Title: Os04g0481200 (Os04g0481200 protein), Oryza sativa [A0A0P0WBG8]

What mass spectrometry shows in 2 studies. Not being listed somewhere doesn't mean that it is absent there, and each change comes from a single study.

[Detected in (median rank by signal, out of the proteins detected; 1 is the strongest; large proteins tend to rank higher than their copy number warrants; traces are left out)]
seed  rank 900 of 6000 (1 study)
leaf  rank 2700 of 7000 (2 studies, 2300 to 3000)

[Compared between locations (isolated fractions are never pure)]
seed vs leaf — Oryza sativa — 5.1x higher (n=3)